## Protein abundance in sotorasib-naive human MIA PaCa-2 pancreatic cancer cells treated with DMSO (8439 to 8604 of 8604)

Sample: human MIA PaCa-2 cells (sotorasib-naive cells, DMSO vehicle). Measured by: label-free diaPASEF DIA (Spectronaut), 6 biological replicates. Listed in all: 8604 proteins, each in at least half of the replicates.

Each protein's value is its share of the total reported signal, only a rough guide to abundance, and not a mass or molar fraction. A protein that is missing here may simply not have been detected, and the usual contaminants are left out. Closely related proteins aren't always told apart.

| Rank | Gene | Protein id | Abundance (ppm) | Seen in |
| --- | --- | --- | --- | --- |
| 8439 | DEPDC5 | A0A2R8Y5T1 | 1.5 | 6/6 |
| 8440 | OSBPL6 | Q9BZF3 | 1.5 | 6/6 |
| 8441 | BHLHA15 | Q7RTS1 | 1.5 | 6/6 |
| 8442 | SEPTIN4 | O43236 | 1.4 | 6/6 |
| 8443 | IFT57 | Q9NWB7 | 1.4 | 6/6 |
| 8444 | DCUN1D3 | Q8IWE4 | 1.4 | 6/6 |
| 8445 | TMEM184A | Q6ZMB5 | 1.4 | 6/6 |
| 8446 | MYRF | Q9Y2G1 | 1.4 | 6/6 |
| 8447 | TGDS | O95455 | 1.4 | 6/6 |
| 8448 | DEGS2 | Q6QHC5 | 1.4 | 6/6 |
| 8449 | LRRC31 | Q6UY01 | 1.4 | 6/6 |
| 8450 | SNAP91 | O60641 | 1.4 | 6/6 |
| 8451 | A2ML1 | A8K2U0 | 1.4 | 6/6 |
| 8452 | CXCL16 | Q9H2A7 | 1.4 | 6/6 |
| 8453 | CDA | P32320 | 1.4 | 6/6 |
| 8454 | MAGEA4 | P43358 | 1.4 | 6/6 |
| 8455 | SLC1A2 | A0A163QEF0 | 1.4 | 6/6 |
| 8456 | CD163 | Q86VB7 | 1.4 | 6/6 |
| 8457 | TCEA3 | O75764 | 1.4 | 6/6 |
| 8458 | ZNF672 | Q499Z4 | 1.4 | 6/6 |
| 8459 | C1orf43 | Q9BWL3 | 1.4 | 6/6 |
| 8460 | GSDME | O60443 | 1.4 | 6/6 |
| 8461 | CRB3 | Q9BUF7 | 1.4 | 6/6 |
| 8462 | TLCD2 | A6NGC4 | 1.4 | 6/6 |
| 8463 | RESF1 | Q9HCM1 | 1.4 | 6/6 |
| 8464 | ACTL8 | Q9H568 | 1.4 | 6/6 |
| 8465 | NCCRP1 | Q6ZVX7 | 1.4 | 6/6 |
| 8466 | SVIP | Q8NHG7 | 1.4 | 6/6 |
| 8467 | AZGP1 | P25311 | 1.4 | 6/6 |
| 8468 | STX19 | Q8N4C7 | 1.4 | 6/6 |
| 8469 | SORBS2 | O94875 | 1.4 | 6/6 |
| 8470 | TACSTD2 | P09758 | 1.4 | 6/6 |
| 8471 | RND3 | P61587 | 1.4 | 6/6 |
| 8472 | STX1A | Q16623 | 1.4 | 6/6 |
| 8473 | ZNF646 | O15015 | 1.4 | 6/6 |
| 8474 | ZNF813 | Q6ZN06 | 1.4 | 6/6 |
| 8475 | SLC2A4 | P14672 | 1.4 | 6/6 |
| 8476 | SENP8 | Q96LD8 | 1.4 | 6/6 |
| 8477 | NIPAL2 | Q9H841 | 1.4 | 6/6 |
| 8478 | PLEKHB1 | Q9UF11 | 1.4 | 6/6 |
| 8479 | ZNF587 | Q96SQ5 | 1.4 | 6/6 |
| 8480 | TCERG1L | Q5VWI1 | 1.4 | 6/6 |
| 8481 | HMGN5 | P82970 | 1.4 | 6/6 |
| 8482 | CEP120 | Q8N960 | 1.4 | 6/6 |
| 8483 | WBP1L | Q9NX94 | 1.4 | 6/6 |
| 8484 | LIMS2 | Q7Z4I7 | 1.4 | 6/6 |
| 8485 | PSG9 | Q00887 | 1.4 | 6/6 |
| 8486 | SLC7A9 | P82251 | 1.4 | 6/6 |
| 8487 | CCN1 | O00622 | 1.4 | 6/6 |
| 8488 | AKR1C2 | P52895 | 1.4 | 6/6 |
| 8489 | GPM6A | P51674 | 1.4 | 6/6 |
| 8490 | LRP12 | Q9Y561 | 1.4 | 6/6 |
| 8491 | RAPGEFL1 | Q9UHV5 | 1.4 | 6/6 |
| 8492 | TMEM63C | Q9P1W3 | 1.4 | 6/6 |
| 8493 | FAM171A2 | A8MVW0 | 1.4 | 6/6 |
| 8494 | PEAK1 | Q9H792 | 1.4 | 6/6 |
| 8495 | ARG1 | P05089 | 1.4 | 6/6 |
| 8496 | R3HDM2 | Q9Y2K5 | 1.4 | 5/6 |
| 8497 | EMX1 | Q04741 | 1.4 | 6/6 |
| 8498 | CLUAP1 | Q96AJ1 | 1.4 | 6/6 |
| 8499 | KIZ | Q2M2Z5 | 1.4 | 6/6 |
| 8500 | ZNF664 | Q8N3J9 | 1.4 | 6/6 |
| 8501 | HSD3B1/HSD3B2 | P14060 | 1.4 | 6/6 |
| 8502 | PLEKHG6 | Q3KR16 | 1.4 | 6/6 |
| 8503 | MKNK2 | Q9HBH9 | 1.4 | 6/6 |
| 8504 | SLC25A42 | Q86VD7 | 1.3 | 6/6 |
| 8505 | MT1F | P04733 | 1.3 | 6/6 |
| 8506 | PSTPIP2 | Q9H939 | 1.3 | 6/6 |
| 8507 | VPS35L | Q7Z3J2 | 1.3 | 6/6 |
| 8508 | RCBTB1 | Q8NDN9 | 1.3 | 6/6 |
| 8509 | CD74 | P04233 | 1.3 | 6/6 |
| 8510 | FOXD2 | O60548 | 1.3 | 6/6 |
| 8511 | MIEF2 | Q96C03 | 1.3 | 6/6 |
| 8512 | AXIN2 | E7ES00 | 1.3 | 6/6 |
| 8513 | IGLL5 | B9A064 | 1.3 | 6/6 |
| 8514 | TRIM15 | Q9C019 | 1.3 | 6/6 |
| 8515 | OPHN1 | O60890 | 1.3 | 6/6 |
| 8516 | C4BPA | P04003 | 1.3 | 6/6 |
| 8517 | CTF1 | Q16619 | 1.3 | 6/6 |
| 8518 | METAP1D | Q6UB28 | 1.3 | 6/6 |
| 8519 | RGMB | Q6NW40 | 1.3 | 6/6 |
| 8520 | IL32 | P24001 | 1.3 | 6/6 |
| 8521 | MSRB3 | Q8IXL7 | 1.3 | 6/6 |
| 8522 | MINDY4 | Q4G0A6 | 1.3 | 6/6 |
| 8523 | NOS3 | P29474 | 1.3 | 6/6 |
| 8524 | SYN1 | P17600 | 1.3 | 6/6 |
| 8525 | LOC122526780 | A0A590UJ96 | 1.3 | 6/6 |
| 8526 | RGL3 | Q3MIN7 | 1.3 | 6/6 |
| 8527 | ZDHHC12 | Q96GR4 | 1.3 | 6/6 |
| 8528 | B9D1 | Q9UPM9 | 1.3 | 6/6 |
| 8529 | USP46 | P62068 | 1.3 | 6/6 |
| 8530 | SOD3 | P08294 | 1.3 | 6/6 |
| 8531 | P3H2 | Q8IVL5 | 1.3 | 6/6 |
| 8532 | TTC39C | Q8N584 | 1.3 | 6/6 |
| 8533 | TEC | P42680 | 1.3 | 6/6 |
| 8534 | HMGXB3 | Q12766 | 1.3 | 6/6 |
| 8535 | TRABD2A | Q86V40 | 1.3 | 6/6 |
| 8536 | ALKBH6 | Q3KRA9 | 1.3 | 6/6 |
| 8537 | LCP1 | P13796 | 1.3 | 6/6 |
| 8538 | BLNK | Q8WV28 | 1.3 | 6/6 |
| 8539 | COL5A1 | P20908 | 1.3 | 6/6 |
| 8540 | MUTYH | Q9UIF7 | 1.3 | 6/6 |
| 8541 | PKIB | Q9C010 | 1.3 | 6/6 |
| 8542 | EFNB2 | P52799 | 1.3 | 6/6 |
| 8543 | IRF5 | Q13568 | 1.2 | 6/6 |
| 8544 | RNF43 | Q68DV7 | 1.2 | 6/6 |
| 8545 | EPSTI1 | Q96J88 | 1.2 | 6/6 |
| 8546 | SUSD2 | Q9UGT4 | 1.2 | 6/6 |
| 8547 | ZDHHC18 | Q9NUE0 | 1.2 | 6/6 |
| 8548 | CDS1 | Q92903 | 1.2 | 6/6 |
| 8549 | CPQ | Q9Y646 | 1.2 | 6/6 |
| 8550 | SLC39A5 | Q6ZMH5 | 1.2 | 6/6 |
| 8551 | DELE1 | Q14154 | 1.2 | 6/6 |
| 8552 | ZFP3 | Q96NJ6 | 1.2 | 6/6 |
| 8553 | CES3 | Q6UWW8 | 1.2 | 4/6 |
| 8554 | MAPK8IP3 | Q9UPT6 | 1.2 | 6/6 |
| 8555 | CDHR1 | Q96JP9 | 1.2 | 6/6 |
| 8556 | ZSCAN18 | Q8TBC5 | 1.2 | 6/6 |
| 8557 | EFNA1 | P20827 | 1.2 | 6/6 |
| 8558 | AKAP5 | P24588 | 1.2 | 6/6 |
| 8559 | RBPMS | Q93062 | 1.2 | 6/6 |
| 8560 | CEBPG | P53567 | 1.2 | 6/6 |
| 8561 | H3-3A | P84243 | 1.2 | 6/6 |
| 8562 | SLC35B3 | Q9H1N7 | 1.2 | 6/6 |
| 8563 | MRFAP1L2 | B2RBV5 | 1.2 | 6/6 |
| 8564 | CCNT2 | O60583 | 1.2 | 6/6 |
| 8565 | MTCL3 | Q5TF21 | 1.2 | 6/6 |
| 8566 | ZNF888 | P0CJ79 | 1.2 | 6/6 |
| 8567 | UCHL1 | P09936 | 1.2 | 6/6 |
| 8568 | CSRP2 | Q16527 | 1.2 | 6/6 |
| 8569 | MYH1 | P12882 | 1.2 | 6/6 |
| 8570 | ZSCAN31 | Q96LW9 | 1.2 | 6/6 |
| 8571 | SNX29 | Q8TEQ0 | 1.2 | 6/6 |
| 8572 | ZNF516 | Q92618 | 1.2 | 6/6 |
| 8573 | GAS2 | O43903 | 1.2 | 6/6 |
| 8574 | ICAM5 | Q9UMF0 | 1.1 | 6/6 |
| 8575 | TNNC2 | P02585 | 1.1 | 6/6 |
| 8576 | IQCN | Q9H0B3 | 1.1 | 6/6 |
| 8577 | MEST | Q5EB52 | 1.1 | 6/6 |
| 8578 | RIPK4 | P57078 | 1.1 | 6/6 |
| 8579 | ZNF526 | Q8TF50 | 1.1 | 6/6 |
| 8580 | ZNF552 | Q9H707 | 1.1 | 6/6 |
| 8581 | PODXL2 | Q9NZ53 | 1.1 | 6/6 |
| 8582 | MBOAT1 | Q6ZNC8 | 1.1 | 6/6 |
| 8583 | MB | P02144 | 1.1 | 6/6 |
| 8584 | SERPING1 | P05155 | 1 | 6/6 |
| 8585 | LAMB4 | A4D0S4 | 1 | 6/6 |
| 8586 | ZNF239 | Q16600 | 1 | 6/6 |
| 8587 | FMN1 | Q68DA7 | 1 | 6/6 |
| 8588 | PSG5 | Q15238 | 1 | 6/6 |
| 8589 | NOTCH3 | Q9UM47 | 1 | 6/6 |
| 8590 | LCK | P06239 | 0.99 | 6/6 |
| 8591 | SALL2 | Q9Y467 | 0.97 | 6/6 |
| 8592 | REEP2 | Q9BRK0 | 0.97 | 6/6 |
| 8593 | SMIM24 | O75264 | 0.96 | 6/6 |
| 8594 | KLK11 | Q9UBX7 | 0.96 | 6/6 |
| 8595 | IL33 | O95760 | 0.95 | 6/6 |
| 8596 | BCAS1 | O75363 | 0.94 | 6/6 |
| 8597 | RAC2 | P15153 | 0.94 | 6/6 |
| 8598 | SDHAF1 | A6NFY7 | 0.93 | 6/6 |
| 8599 | RNFT1 | Q5M7Z0 | 0.93 | 6/6 |
| 8600 | CRLF1 | O75462 | 0.9 | 6/6 |
| 8601 | ZNF331 | Q9NQX6 | 0.86 | 6/6 |
| 8602 | SOX13 | Q9UN79 | 0.83 | 6/6 |
| 8603 | GGT6 | Q6P531 | 0.76 | 3/6 |
| 8604 | PLSCR4 | Q9NRQ2 | 0.57 | 3/6 |